## PP_0245 – S1 RNA binding domain protein, Pseudomonas putida

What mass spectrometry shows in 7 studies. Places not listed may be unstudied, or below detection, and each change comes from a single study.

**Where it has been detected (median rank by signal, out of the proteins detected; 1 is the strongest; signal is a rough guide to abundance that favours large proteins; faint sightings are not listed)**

cultured cells  rank 380 of 1800 (7 studies, 270 to 880)

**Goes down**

gacA deletion vs parent strain — engineered Pseudomonas putida KT2440 strain 2162 cells — 2.4-fold (n=4)
0.5 g/L isoprenol vs glucose — Pseudomonas putida KT2440 wild-type cells carrying plasmid pTE518 — 2.5-fold (n=2)
24 h vs 8 h in deepwell plates — Pseudomonas putida KT2440 engineered strain 2595 — 1.9-fold (n=3)
24 h vs 8 h in tubes — Pseudomonas putida KT2440 engineered strain 2595 — 1.8-fold (n=3)
48 h vs 8 h in tubes — Pseudomonas putida KT2440 engineered strain 2595 — 3.4-fold (n=3)